Title: Caudal fin metabolites in adult zebrafish treated with antimicrobials or left untreated

To deplete the gut microbiota, adult zebrafish were housed in autoclaved water containing penicillin, streptomycin, kanamycin, ampicillin and amphotericin B. Controls received autoclaved water alone. The caudal fin was excised with some attached muscle and profiled by HILIC LC-MS in negative ion mode.

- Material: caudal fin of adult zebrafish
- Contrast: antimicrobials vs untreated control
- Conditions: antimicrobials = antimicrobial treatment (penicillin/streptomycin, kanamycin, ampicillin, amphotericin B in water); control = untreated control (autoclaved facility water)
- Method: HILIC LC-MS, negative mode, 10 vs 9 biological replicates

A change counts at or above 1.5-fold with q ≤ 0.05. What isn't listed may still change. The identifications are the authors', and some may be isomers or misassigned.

Of 134 compounds tested, 1 was higher and 3 lower in “antimicrobials” than in “control”.

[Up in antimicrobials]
Compound	Fold	Replicates agreeing
N-Formylmethionine	6.6-fold	10/10

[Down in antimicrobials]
Molecule	Fold	Replicates agreeing
2-Methylpropanal	2.8-fold	10/10
Thymine	2-fold	9/10
N-Acetylphenylalanine	1.5-fold	10/10

N-formylmethionine is markedly higher, while thymine and N-acetylphenylalanine are lower. The fin samples include some trunk muscle cut away with them.